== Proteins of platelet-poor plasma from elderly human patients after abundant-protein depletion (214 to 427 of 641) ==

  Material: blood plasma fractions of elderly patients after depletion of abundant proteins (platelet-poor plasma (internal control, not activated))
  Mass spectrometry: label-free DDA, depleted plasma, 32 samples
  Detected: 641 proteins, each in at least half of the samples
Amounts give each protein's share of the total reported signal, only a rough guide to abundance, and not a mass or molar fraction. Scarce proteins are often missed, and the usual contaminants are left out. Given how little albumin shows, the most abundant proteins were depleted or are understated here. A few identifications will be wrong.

gene name	protein name	share (ppm)	seen in
STK24	Serine/threonine-protein kinase 24	58	32/32
MRC1	Macrophage mannose receptor 1	57	32/32
PDIA3	Protein disulfide-isomerase A3	57	32/32
TNC	Tenascin	52	32/32
MSN	Moesin	52	32/32
MBL2	Mannose-binding protein C	51	32/32
GSPT1	Eukaryotic peptide chain release factor GTP-binding subunit ERF3A	51	31/32
NCAM1	Neural cell adhesion molecule 1	49	32/32
ENDOD1	Endonuclease domain-containing 1 protein	47	32/32
CD5L	CD5 antigen-like	47	32/32
LBP	Lipopolysaccharide-binding protein	46	32/32
LDHB	L-lactate dehydrogenase B chain	46	32/32
COMP	Cartilage oligomeric matrix protein	45	32/32
DPYSL2	Dihydropyrimidinase-related protein 2	45	32/32
RAB14	Ras-related protein Rab-14	44	32/32
ADA2	Adenosine deaminase 2	44	32/32
S100A9	Protein S100-A9	43	32/32
PROZ	Vitamin K-dependent protein Z	43	32/32
PROC	Vitamin K-dependent protein C	42	32/32
PFN1	Profilin-1	41	32/32
S100A8	Protein S100-A8	40	32/32
C1QA	Complement C1q subcomponent subunit A	40	32/32
PCOLCE	Procollagen C-endopeptidase enhancer 1	40	32/32
PARK7	Parkinson disease protein 7	38	32/32
NRP1	Neuropilin-1	38	32/32
P0DOX7	Immunoglobulin kappa light chain	37	32/32
IGHM	Immunoglobulin heavy constant mu	37	32/32
CALR	Calreticulin	37	32/32
PCYOX1	Prenylcysteine oxidase 1	34	32/32
SPARCL1	SPARC-like protein 1	34	32/32
MAN1A1	Mannosyl-oligosaccharide 1,2-alpha-mannosidase IA	33	32/32
PPP3R1	Calcineurin subunit B type 1	31	32/32
CFHR4	Complement factor H-related protein 4	31	32/32
CD163	Scavenger receptor cysteine-rich type 1 protein M130	31	32/32
ACTA1	Actin, alpha skeletal muscle	30	32/32
CDH1	Cadherin-1	30	32/32
PVR	Poliovirus receptor	30	32/32
GPI	Glucose-6-phosphate isomerase	30	32/32
FCN2	Ficolin-2	30	32/32
PTPRG	Receptor-type tyrosine-protein phosphatase gamma	30	32/32
MCAM	Cell surface glycoprotein MUC18	30	32/32
FCGR3A	Low affinity immunoglobulin gamma Fc region receptor III-A	29	32/32
ROCK2	Rho-associated protein kinase 2	28	32/32
IGHG3	Immunoglobulin heavy constant gamma 3	28	32/32
PTPRJ	Receptor-type tyrosine-protein phosphatase eta	28	32/32
CA2	Carbonic anhydrase 2	28	32/32
COLEC11	Collectin-11	28	32/32
CAT	Catalase	27	32/32
CD9	CD9 antigen	26	32/32
HBB	Hemoglobin subunit beta	26	32/32
HBA1	Hemoglobin subunit alpha	25	32/32
APMAP	Adipocyte plasma membrane-associated protein	25	32/32
ANG	Angiogenin	25	32/32
HPR	Haptoglobin-related protein	25	32/32
PNP	Purine nucleoside phosphorylase	25	32/32
TNXB	Tenascin-X	24	32/32
IGHG4	Immunoglobulin heavy constant gamma 4	24	32/32
CDH13	Cadherin-13	24	32/32
VNN1	Pantetheinase	23	32/32
IGFBP6	Insulin-like growth factor-binding protein 6	23	32/32
CRLF3	Cytokine receptor-like factor 3	23	32/32
IGHV4-34	Immunoglobulin heavy variable 4-34	22	31/32
FERMT3	Fermitin family homolog 3	22	32/32
ARHGDIA	Rho GDP-dissociation inhibitor 1	22	30/32
ICAM1	Intercellular adhesion molecule 1	22	32/32
ICAM2	Intercellular adhesion molecule 2	22	32/32
TMSB4X	Thymosin beta-4	21	32/32
IGFBP2	Insulin-like growth factor-binding protein 2	21	31/32
OLFM1	Noelin	20	32/32
UBA1	Ubiquitin-like modifier-activating enzyme 1	19	32/32
DAG1	Dystroglycan 1	19	32/32
CHIT1	Chitotriosidase-1	19	32/32
HSPG2	Basement membrane-specific heparan sulfate proteoglycan core protein	19	32/32
SOD3	Extracellular superoxide dismutase [Cu-Zn]	18	32/32
ALDOA	Fructose-bisphosphate aldolase A	18	32/32
MMP2	72 kDa type IV collagenase	18	32/32
PEPD	Xaa-Pro dipeptidase	18	32/32
HSP90B1	Endoplasmin	17	32/32
COL18A1	Collagen alpha-1(XVIII) chain	17	32/32
ANGPTL3	Angiopoietin-related protein 3	17	32/32
POSTN	Periostin	17	32/32
TPM1	Tropomyosin alpha-1 chain	17	32/32
JCHAIN	Immunoglobulin J chain	16	32/32
PCSK9	Proprotein convertase subtilisin/kexin type 9	16	32/32
IGFBP4	Insulin-like growth factor-binding protein 4	16	32/32
RARRES2	Retinoic acid receptor responder protein 2	16	32/32
TUBB1	Tubulin beta-1 chain	16	32/32
PLEK	Pleckstrin	16	27/32
ABI3BP	Target of Nesh-SH3	16	32/32
OAF	Out at first protein homolog	16	32/32
PON3	Serum paraoxonase/lactonase 3	16	32/32
ACTN1	Alpha-actinin-1	16	32/32
CNTN1	Contactin-1	16	32/32
HSPA4	Heat shock 70 kDa protein 4	16	32/32
ALDOB	Fructose-bisphosphate aldolase B	15	31/32
PLXDC2	Plexin domain-containing protein 2	15	32/32
MMRN1	Multimerin-1	15	32/32
UROD	Uroporphyrinogen decarboxylase	15	32/32
TKT	Transketolase	15	32/32
LAMP2	Lysosome-associated membrane glycoprotein 2	14	32/32
MINPP1	Multiple inositol polyphosphate phosphatase 1	14	32/32
TOM1L2	TOM1-like protein 2	14	32/32
PROCR	Endothelial protein C receptor	13	30/32
CTSD	Cathepsin D	13	32/32
IGHV3-7	Immunoglobulin heavy variable 3-7	13	31/32
WARS1	Tryptophan--tRNA ligase, cytoplasmic	13	32/32
PSMC5	26S proteasome regulatory subunit 8	13	30/32
DSG2	Desmoglein-2	13	32/32
ADAMTS13	A disintegrin and metalloproteinase with thrombospondin motifs 13	13	32/32
PPP1R7	Protein phosphatase 1 regulatory subunit 7	13	31/32
CHGA	Chromogranin-A	13	31/32
SPP1	Osteopontin	12	32/32
IDH1	Isocitrate dehydrogenase [NADP] cytoplasmic	12	32/32
PTPRF	Receptor-type tyrosine-protein phosphatase F	12	32/32
LTF	Lactotransferrin	11	32/32
ITGA2B	Integrin alpha-IIb	11	31/32
PTPN6	Tyrosine-protein phosphatase non-receptor type 6	11	32/32
IGHV6-1	Immunoglobulin heavy variable 6-1	11	31/32
GNPTG	N-acetylglucosamine-1-phosphotransferase subunit gamma	11	32/32
SSC5D	Soluble scavenger receptor cysteine-rich domain-containing protein SSC5D	11	32/32
ITGB1	Integrin beta-1	10	31/32
HEG1	Protein HEG homolog 1	10	32/32
VASP	Vasodilator-stimulated phosphoprotein	10	32/32
PKM	Pyruvate kinase PKM	10	32/32
LCN2	Neutrophil gelatinase-associated lipocalin	10	32/32
MPO	Myeloperoxidase	10	31/32
CLEC11A	C-type lectin domain family 11 member A	9.8	32/32
TIMP1	Metalloproteinase inhibitor 1	9.6	32/32
THBS4	Thrombospondin-4	9.6	31/32
SPTBN1	Spectrin beta chain, non-erythrocytic 1	9.5	32/32
TUBA1C	Tubulin alpha-1C chain	9.5	31/32
PGK1	Phosphoglycerate kinase 1	9.4	32/32
COLEC10	Collectin-10	9.4	32/32
BST1	ADP-ribosyl cyclase/cyclic ADP-ribose hydrolase 2	9.1	30/32
SOD1	Superoxide dismutase [Cu-Zn]	8.8	31/32
HSPA1B	Heat shock 70 kDa protein 1B	8.7	32/32
CCT6A	T-complex protein 1 subunit zeta	8.6	32/32
CSF1R	Macrophage colony-stimulating factor 1 receptor	8.5	32/32
S100P	Protein S100-P	8.5	23/32
IGF2R	Cation-independent mannose-6-phosphate receptor	8.4	32/32
MME	Neprilysin	8.3	17/32
ALCAM	CD166 antigen	8.3	31/32
LDHA	L-lactate dehydrogenase A chain	8.3	32/32
PLA2G7	Platelet-activating factor acetylhydrolase	8.2	31/32
FCGR3B	Low affinity immunoglobulin gamma Fc region receptor III-B	8.1	32/32
PPIA	Peptidyl-prolyl cis-trans isomerase A	7.9	31/32
GRB2	Growth factor receptor-bound protein 2	7.9	29/32
INHBC	Inhibin beta C chain	7.5	32/32
SVEP1	Sushi, von Willebrand factor type A, EGF and pentraxin domain-containing protein 1	7.5	30/32
UBA7	Ubiquitin-like modifier-activating enzyme 7	7.5	26/32
F7	Coagulation factor VII	7.5	30/32
LMAN2	Vesicular integral-membrane protein VIP36	7.4	32/32
SNAP23	Synaptosomal-associated protein 23	7.3	31/32
DPP4	Dipeptidyl peptidase 4	7.3	32/32
YWHAE	14-3-3 protein epsilon	7.3	32/32
ASGR2	Asialoglycoprotein receptor 2	7.2	32/32
EHD3	EH domain-containing protein 3	7.2	29/32
TGFB1	Transforming growth factor beta-1 proprotein	7.2	32/32
IGKV2-40	Immunoglobulin kappa variable 2-40	7.1	30/32
GAPDH	Glyceraldehyde-3-phosphate dehydrogenase	7	30/32
ALDH1A1	Aldehyde dehydrogenase 1A1	6.9	32/32
SERPINA11	Serpin A11	6.6	32/32
NPEPPS	Puromycin-sensitive aminopeptidase	6.5	31/32
ACE	Angiotensin-converting enzyme	6.5	32/32
CCT8	T-complex protein 1 subunit theta	6.5	28/32
SH3BGRL	Adapter SH3BGRL	6.4	31/32
MYH1	Myosin-1	6.4	32/32
IL6ST	Interleukin-6 receptor subunit beta	6.4	32/32
ATIC	Bifunctional purine biosynthesis protein ATIC	6.2	32/32
EIF4H	Eukaryotic translation initiation factor 4H	6.1	30/32
IGFBP5	Insulin-like growth factor-binding protein 5	6.1	32/32
OGN	Mimecan	6	32/32
ENO2	Gamma-enolase	6	29/32
MEGF8	Multiple epidermal growth factor-like domains protein 8	5.9	32/32
IGKV3-7	Probable non-functional immunoglobulin kappa variable 3-7	5.9	31/32
ACTR3	Actin-related protein 3	5.8	32/32
DCTN2	Dynactin subunit 2	5.8	30/32
VIM	Vimentin	5.7	32/32
FUCA2	Plasma alpha-L-fucosidase	5.7	29/32
PEBP4	Phosphatidylethanolamine-binding protein 4	5.6	28/32
CALD1	Caldesmon	5.6	32/32
EIF4G1	Eukaryotic translation initiation factor 4 gamma 1	5.5	32/32
OIT3	Oncoprotein-induced transcript 3 protein	5.5	31/32
ESPL1	Separin	5.4	30/32
WDR1	WD repeat-containing protein 1	5.4	32/32
IGKV2D-24	Probable non-functional immunoglobulin kappa variable 2D-24	5.4	29/32
H6PD	GDH/6PGL endoplasmic bifunctional protein	5.4	32/32
NME2	Nucleoside diphosphate kinase B	5.3	24/32
TCP1	T-complex protein 1 subunit alpha	5.2	32/32
GLRX3	Glutaredoxin-3	5.1	31/32
CPPED1	Serine/threonine-protein phosphatase CPPED1	5.1	18/32
CADM1	Cell adhesion molecule 1	5	31/32
LILRA3	Leukocyte immunoglobulin-like receptor subfamily A member 3	5	32/32
MAPK1	Mitogen-activated protein kinase 1	5	32/32
GDI1	Rab GDP dissociation inhibitor alpha	5	31/32
IL1R2	Interleukin-1 receptor type 2	5	32/32
PSMA5	Proteasome subunit alpha type-5	4.9	31/32
IGLV3-10	Immunoglobulin lambda variable 3-10	4.9	24/32
COL6A1	Collagen alpha-1(VI) chain	4.9	31/32
FAM20C	Extracellular serine/threonine protein kinase FAM20C	4.9	32/32
ADD3	Gamma-adducin	4.8	32/32
IGKV3-20	Immunoglobulin kappa variable 3-20	4.8	31/32
IGF2	Insulin-like growth factor 2	4.8	30/32
CFL1	Cofilin-1	4.8	32/32
MYL6	Myosin light polypeptide 6	4.8	24/32
PDCD10	Programmed cell death protein 10	4.8	26/32
GSTO1	Glutathione S-transferase omega-1	4.7	32/32
GLIPR2	Golgi-associated plant pathogenesis-related protein 1	4.7	23/32
NEO1	Neogenin	4.6	32/32
PSMD10	26S proteasome non-ATPase regulatory subunit 10	4.5	32/32
CFHR3	Complement factor H-related protein 3	4.4	26/32
SFTPB	Pulmonary surfactant-associated protein B	4.4	24/32
ILK	Scaffold protein ILK	4.3	31/32
PRKCSH	Glucosidase 2 subunit beta	4.2	32/32